# Homo sapiens NFKB1 Nuclear factor NF-kappa-B p105 subunit [P19838] (entries 1 to 236 of 709)

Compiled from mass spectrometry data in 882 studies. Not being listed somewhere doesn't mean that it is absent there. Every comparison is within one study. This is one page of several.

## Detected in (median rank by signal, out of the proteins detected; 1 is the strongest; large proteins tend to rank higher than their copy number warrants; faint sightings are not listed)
* RC-K8 cells | rank 290 of 7800 (1 study)
* monocyte-derived mature dendritic cells (Homo sapiens with Human alphaherpesvirus 2) | rank 270 of 3900 (1 study)
* monocyte-derived mature dendritic cells | rank 320 of 3900 (1 study)
* monocyte-derived mature dendritic cells (Homo sapiens with Human alphaherpesvirus 1) | rank 330 of 3900 (1 study)
* mature monocyte-derived dendritic cells (Homo sapiens with human herpesvirus 2) | rank 360 of 3800 (1 study)
* mature monocyte-derived dendritic cells | rank 370 of 3800 (1 study)
* CD4+CCR6+ T cells | rank 430 of 5000 (1 study)
* memory T cells | rank 480 of 5500 (1 study)
* mature monocyte-derived dendritic cells (Homo sapiens with human herpesvirus 1) | rank 420 of 3800 (1 study)
* induced regulatory T cells | rank 400 of 3500 (1 study)
* pleura | rank 510 of 5500 (1 study)
* OCI-Ly1 cells | rank 620 of 7900 (1 study)
* naive T cells | rank 520 of 5400 (1 study)
* HMy2.C1R cells | rank 800 of 7700 (1 study)
* conventional CD4+ T cells | rank 510 of 3000 (1 study)
* CD3+ T cells | rank 540 of 3100 (1 study)
* naive B cells | rank 570 of 3300 (2 studies, 290 to 850)
* B cells | rank 700 of 4400 (2 studies, 600 to 800)
* peripheral blood mononuclear cells | rank 830 of 5900 (5 studies, 350 to 1900)
* CD34+ hematopoietic stem/progenitor cells | rank 920 of 7000 (1 study)
* lung microvascular endothelial cells | rank 760 of 4600 (1 study)
* NALM-6 cells | rank 1100 of 8100 (1 study)
* SCaBER cells | rank 900 of 5400 (1 study)
* articular chondrocytes | rank 1100 of 7200 (1 study)
* NCI-H1568 cells | rank 1100 of 7200 (1 study)
* cervical squamous cell carcinoma cells | rank 1000 of 6300 (1 study)
* HLE-B3 cells | rank 860 of 4600 (1 study)
* SK-N-SH cells (Homo sapiens with Severe acute respiratory syndrome coronavirus 2) | rank 870 of 4600 (1 study)
* SD-1 cells | rank 990 of 5700 (1 study)
* regulatory T cells | rank 730 of 3100 (1 study)
* fibroblasts (Homo sapiens with Murine respirovirus) | rank 1100 of 7300 (1 study)
* CD8+ T cells | rank 680 of 2600 (3 studies, 500 to 1100)
* K029A cells | rank 1100 of 6600 (1 study)
* T2 cells | rank 910 of 4700 (1 study)
* T cells | rank 820 of 3900 (6 studies, 660 to 1200)
* CD4+ T cells | rank 960 of 5200 (4 studies, 560 to 1600)
* SNU-C5 cells (Homo sapiens with Escherichia coli) | rank 1300 of 9100 (1 study)
* skin tumor | rank 1100 of 6500 (1 study)
* ME-1 cells | rank 1000 of 5800 (1 study)
* activated CD4+ T cells | rank 810 of 3400 (1 study)
* SNU-C5 cells | rank 1200 of 8000 (1 study)
* lymphoblastoid cells | rank 830 of 3600 (2 studies, 650 to 1000)
* Patu-T cells | rank 730 of 2800 (1 study)
* NLF cells | rank 860 of 3600 (1 study)
* umbilical cord blood | rank 680 of 2200 (1 study)
* CD4+ CAR-T cells | rank 1100 of 5100 (1 study)
* HK-2 cells (Homo sapiens with Severe acute respiratory syndrome coronavirus 2) | rank 990 of 4300 (1 study)
* HFFF-TERT fibroblasts | rank 1300 of 6900 (2 studies, 1100 to 1400)
* HFFF2 cells | rank 1200 of 6700 (1 study)
* cultured breast cell line | rank 1300 of 6900 (1 study)
* KBM-7 cells | rank 1300 of 7500 (1 study)
* GP2d cells | rank 1200 of 6200 (1 study)
* EOL-1 cells | rank 1200 of 5900 (1 study)
* chronic lymphocytic leukemia cells | rank 970 of 3800 (3 studies, 680 to 1500)
* KG-1a cells | rank 1200 of 6000 (1 study)
* monocytes (Homo sapiens with Zika virus) | rank 840 of 2800 (1 study)
* CD8+ CAR-T cells | rank 1300 of 6400 (1 study)
* SET-2 cells | rank 1200 of 5900 (1 study)
* urothelial cells | rank 1400 of 7500 (1 study)
* HFFF-TERT fibroblasts (Homo sapiens with Vaccinia virus) | rank 1300 of 6900 (2 studies, 1200 to 1500)
* urothelial cells (Homo sapiens with BK polyomavirus) | rank 1400 of 7500 (1 study)
* OCI-AML5 cells | rank 1300 of 5900 (1 study)
* neutrophils | rank 910 of 3100 (4 studies, 580 to 1500)
* LNCaP AI cells | rank 1400 of 6700 (1 study)
* BxPC-3 cells | rank 960 of 3400 (2 studies, 950 to 960)
* HFFF-TERT fibroblasts (Homo sapiens with Human betaherpesvirus 5) | rank 1400 of 7000 (2 studies, 1200 to 1600)
* SK-MEL-28 cells | rank 1700 of 11000 (1 study)
* LS180 cells | rank 1700 of 11000 (1 study)
* monocytes | rank 900 of 2900 (4 studies, 660 to 1400)
* OECM-1 cells | rank 1400 of 6700 (1 study)
* Huh7 cells (Homo sapiens with SARS coronavirus) | rank 1400 of 6500 (1 study)
* pancreatic tumor | rank 1500 of 7600 (3 studies, 1500 to 1900)
* SUM159PT cells | rank 1300 of 5600 (5 studies, 860 to 3200)
* THP-1 macrophages (Homo sapiens with Vaccinia virus) | rank 1400 of 7200 (1 study)
* thymus | rank 950 of 3100 (1 study)
* JJN-3 cells | rank 1600 of 8400 (1 study)
* blood neutrophils | rank 1000 of 3500 (10 studies, middle half 840 to 1300)
* synovial membrane | rank 1400 of 7000 (1 study)
* ovarian clear cell carcinoma cells | rank 1400 of 6100 (1 study)
* A549 cells (Homo sapiens with Severe acute respiratory syndrome coronavirus 2) | rank 1300 of 6000 (2 studies)
* lymphoma cell lines | rank 1700 of 9100 (1 study)
* ML-2 cells | rank 1300 of 5800 (1 study)
* monocyte-derived macrophages | rank 1300 of 5700 (7 studies, 1000 to 3400)
* placenta barrier model | rank 1500 of 7000 (1 study)
* low-density neutrophils | rank 1000 of 3200 (1 study)
* osteoblasts | rank 1500 of 7100 (1 study)
* cartilage chondrocytes | rank 1000 of 3100 (1 study)
* luminal progenitor cells | rank 1400 of 5800 (1 study)
* MDA-MB-231-LM2 cells | rank 1400 of 5600 (1 study)
* skin-derived mast cells | rank 1200 of 4100 (1 study)
* Mono-Mac-6 cells | rank 1400 of 6000 (1 study)
* SKM-1 cells | rank 1400 of 6000 (1 study)
* LM2 cells | rank 1600 of 7400 (1 study)
* LP-1 cells | rank 1700 of 8100 (1 study)
* fibroblasts (Homo sapiens with human cytomegalovirus) | rank 1500 of 6600 (1 study)
* giant cell tumor of bone cells | rank 1600 of 7000 (1 study)
* Ishikawa cells | rank 1600 of 6800 (1 study)
* KM12L4a cells | rank 1400 of 5600 (1 study)
* hTERT RPE-1 cells | rank 1600 of 7100 (3 studies, 1400 to 2700)
* endothelial cells | rank 1300 of 4300 (1 study)
* AML blasts | rank 1500 of 5800 (2 studies, 1400 to 1500)
* urinary bladder | rank 1300 of 4600 (1 study)
* cancer cell lines | rank 1600 of 6900 (2 studies, 1300 to 2000)
* JeKo-1 cells | rank 1500 of 5500 (1 study)
* tonsil | rank 1400 of 5000 (1 study)
* HFFF2 cells (Homo sapiens with Human betaherpesvirus 5) | rank 1600 of 6800 (1 study)
* TEX cells | rank 1600 of 6800 (1 study)
* OPM-2 cells | rank 1800 of 8100 (1 study)
* RS4;11 cells | rank 1500 of 5800 (1 study)
* primary hepatocytes | rank 1500 of 5400 (2 studies, 210 to 2700)
* blood platelets | rank 1200 of 3700 (2 studies, 1000 to 1400)
* U1 cells (Homo sapiens with Human immunodeficiency virus 1) | rank 1600 of 6400 (1 study)
* dermal microvascular endothelial cells | rank 1700 of 6700 (2 studies, 1400 to 1900)
* kidney tubular epithelial cells | rank 2000 of 9200 (1 study)
* MOLT-16 cells | rank 1200 of 3400 (1 study)
* EGI-1 cells | rank 1600 of 5800 (1 study)
* MM6 cells | rank 1600 of 5900 (1 study)
* renal proximal tubular epithelial cells (Homo sapiens with BK polyomavirus) | rank 1800 of 7500 (1 study)
* adipose tissue mast cells | rank 1100 of 3000 (1 study)
* AML cells | rank 1600 of 5800 (4 studies, 940 to 3600)
* renal proximal tubular epithelial cells | rank 1800 of 7500 (1 study)
* Huh7 cells (Homo sapiens with MERS coronavirus) | rank 1700 of 6900 (1 study)
* SW1990 cells | rank 1700 of 7000 (1 study)
* nasal epithelium ALI culture (Homo sapiens with Severe acute respiratory syndrome coronavirus 2) | rank 1400 of 4300 (1 study)
* intermediate monocytes | rank 1300 of 4100 (1 study)
* nasal epithelium ALI culture | rank 1400 of 4300 (1 study)
* peripheral blood leukocytes | rank 1300 of 4100 (1 study)
* T-ALL cells | rank 970 of 2100 (1 study)
* GSC456 glioblastoma stem cells | rank 1800 of 7000 (1 study)
* NBL-S cells | rank 1300 of 3900 (1 study)
* dermal lymphatic endothelial cells | rank 1400 of 4600 (1 study)
* UT-7 cells | rank 1600 of 5900 (1 study)
* OVCAR-8 cells | rank 1700 of 6300 (2 studies, 1600 to 1800)
* skeletal muscle myotubes | rank 1200 of 3300 (1 study)
* pericytes | rank 1700 of 6500 (1 study)
* HPAC cells | rank 1700 of 6100 (1 study)
* bronchial epithelial cells (Homo sapiens with Severe acute respiratory syndrome coronavirus 2) | rank 1600 of 5400 (1 study)
* skin mast cells | rank 1200 of 2900 (1 study)
* bone marrow leukemic blasts | rank 1000 of 2200 (1 study)
* CD34+ bone marrow cells | rank 1400 of 4100 (1 study)
* NCI-H292 cells | rank 1700 of 6000 (1 study)
* 1BR3-hTERT cells | rank 1900 of 7400 (1 study)
* pericytes (Homo sapiens with Human immunodeficiency virus 1 with Severe acute respiratory syndrome coronavirus 2) | rank 1800 of 6500 (1 study)
* mesenchymal stem cells | rank 1800 of 6300 (3 studies, 1200 to 1900)
* HaCaT cells | rank 1900 of 7100 (4 studies, 1800 to 3400)
* MD55A3 cells | rank 2000 of 7700 (1 study)
* coronary artery smooth muscle cells | rank 1400 of 4000 (1 study)
* olfactory neuroepithelial cells | rank 1200 of 2900 (1 study)
* bronchial epithelial cells (Homo sapiens with Severe acute respiratory syndrome-related coronavirus) | rank 1600 of 5400 (1 study)
* LS1034 cells | rank 2000 of 7900 (1 study)
* H226 cells | rank 1300 of 3100 (1 study)
* bone marrow mesenchymal stem cells | rank 1900 of 7100 (1 study)
* PLB-985 cells | rank 1700 of 5900 (1 study)
* peripheral blood leukemia cells | rank 1700 of 5600 (3 studies, 1400 to 1800)
* Hep3B2.1-7 cells | rank 1800 of 6600 (1 study)
* iPSC-derived retinal pigment epithelium | rank 2000 of 7600 (1 study)
* BJ-5ta cells | rank 1800 of 6400 (1 study)
* AMO-1 cells | rank 1400 of 3900 (2 studies, 880 to 2000)
* RKO cells | rank 1700 of 5200 (9 studies, middle half 1100 to 1700)
* pericytes (Homo sapiens with Severe acute respiratory syndrome coronavirus 2) | rank 1900 of 6500 (1 study)
* thoracic aorta | rank 1900 of 6800 (1 study)
* tear fluid | rank 1300 of 3100 (4 studies, 910 to 1600)
* metastatic pancreatic ductal adenocarcinoma tumor | rank 1900 of 7000 (1 study)
* myospheres | rank 1200 of 2500 (1 study)
* SK-MEL-147 cells | rank 2100 of 8000 (1 study)
* mobilized peripheral blood CD34+ cells | rank 2100 of 8300 (1 study)
* bone marrow | rank 1400 of 3800 (2 studies, 1100 to 1800)
* KG-1 cells | rank 1800 of 6000 (1 study)
* cancer-associated fibroblasts | rank 1900 of 6700 (2 studies, 1800 to 2000)
* 1321N1 cells | rank 2500 of 11000 (1 study)
* U-87 MG cells | rank 2100 of 7900 (2 studies, 2000 to 2200)
* MM.1S cells | rank 1800 of 5600 (8 studies, middle half 1700 to 1800)
* Jurkat cells | rank 1900 of 6200 (17 studies, middle half 1300 to 2000)
* endometrium | rank 1500 of 4000 (1 study)
* NB4 cells | rank 1700 of 4900 (2 studies, 1600 to 1800)
* lentoid bodies | rank 2200 of 8700 (1 study)
* patient-derived tumoroids | rank 1900 of 6600 (1 study)
* LOUCY cells | rank 1400 of 3600 (1 study)
* Kasumi-1 cells | rank 1600 of 4500 (3 studies, 1400 to 1600)
* HaCaT cells (Homo sapiens with Human alphaherpesvirus 1) | rank 1800 of 5800 (1 study)
* NCI-H929 cells | rank 2200 of 8500 (1 study)
* HL-60 cells | rank 1800 of 5500 (4 studies, 1500 to 2100)
* MCF10A cells | rank 1600 of 4500 (8 studies, middle half 1500 to 2200)
* OKF6/TERT1 cells | rank 1600 of 4100 (1 study)
* epithelium overlying fibroblastic foci | rank 1200 of 2500 (1 study)
* bone marrow plasma cells | rank 1700 of 4900 (2 studies, 1100 to 2300)
* bronchoalveolar lavage fluid | rank 1700 of 4600 (1 study)
* exocrine pancreas parenchyma | rank 1900 of 5900 (1 study)
* epidermis of skin equivalent | rank 1500 of 3700 (1 study)
* HCCLM3 cells | rank 1900 of 5800 (1 study)
* colon goblet cells | rank 2000 of 6800 (1 study)
* peripheral blood AML blasts | rank 1800 of 5500 (1 study)
* lung | rank 1700 of 4700 (7 studies, 1300 to 2100)
* Ramos cells | rank 1900 of 5500 (4 studies, 1600 to 2100)
* ovarian tumor | rank 2100 of 7300 (3 studies, 1900 to 3200)
* HUVEC-CS cells | rank 1900 of 5900 (1 study)
* MRC-5 cells (Homo sapiens with Simian adenovirus Y25 with Severe acute respiratory syndrome coronavirus 2) | rank 1900 of 5900 (1 study)
* circulating osteoprogenitor cells | rank 1300 of 2900 (1 study)
* soleus muscle | rank 1900 of 5800 (1 study)
* C1R cells | rank 1200 of 2200 (1 study)
* bronchial epithelial cells | rank 1700 of 4600 (2 studies, 1500 to 1900)
* mesangial cells | rank 2100 of 6800 (1 study)
* macrophages | rank 1500 of 3600 (2 studies, 880 to 2200)
* synovial fibroblasts | rank 2000 of 6000 (1 study)
* pancreas | rank 2000 of 6200 (3 studies, 1400 to 2100)
* U2OS cells | rank 2100 of 6500 (14 studies, middle half 1700 to 2600)
* organotypic epidermis | rank 2100 of 6700 (1 study)
* RPTEC/TERT1 cells | rank 1500 of 3300 (2 studies, 1400 to 1600)
* keratinocytes | rank 1700 of 4300 (3 studies, 1700 to 1900)
* MRC-5 cells | rank 2000 of 5900 (1 study)
* mammary epithelial and breast cancer cell lines | rank 1700 of 4300 (1 study)
* foreskin fibroblasts | rank 1800 of 5100 (2 studies, 1600 to 2100)
* leukemic stem/progenitor cells | rank 2300 of 7800 (1 study)
* HEL92.1.7 cells | rank 2000 of 5800 (1 study)
* A-498 cells | rank 1900 of 5300 (2 studies, 1600 to 2100)
* CD8+ T cell clones | rank 1400 of 2800 (1 study)
* NCI-H1975 cells | rank 2300 of 7900 (1 study)
* breast tumor | rank 1800 of 4600 (5 studies, 1600 to 2900)
* colorectal cancer organoids | rank 2100 of 6200 (3 studies, 1700 to 2900)
* HCA2 fibroblasts | rank 1200 of 2000 (1 study)
* carotid artery | rank 1200 of 2200 (1 study)
* iPSC-derived macrophages | rank 1900 of 5300 (3 studies, 1400 to 2200)
* skull | rank 1700 of 4200 (2 studies, 910 to 2500)
* OCI-AML3 cells | rank 1700 of 4100 (3 studies, 1600 to 2400)
* TIG-3 cells | rank 2100 of 6700 (1 study)
* MCF7 and T47D cells | rank 2300 of 7400 (1 study)
* BLM cells | rank 2300 of 7700 (1 study)
* melanoma | rank 2300 of 7300 (3 studies, 1100 to 2400)
* liver spheroids | rank 2000 of 5900 (1 study)
* tumor | rank 2100 of 6200 (1 study)
* BT-549 cells | rank 2000 of 5900 (4 studies, 1700 to 2300)
* THP-1 macrophages | rank 1900 of 4900 (7 studies, 1000 to 2900)
* pelvis | rank 2000 of 5400 (1 study)
* glioblastoma cells | rank 2200 of 6800 (4 studies, 2000 to 2800)
* SIG-M5 cells | rank 2100 of 5800 (1 study)
* DKFZ-BT66 cells | rank 2000 of 5700 (1 study)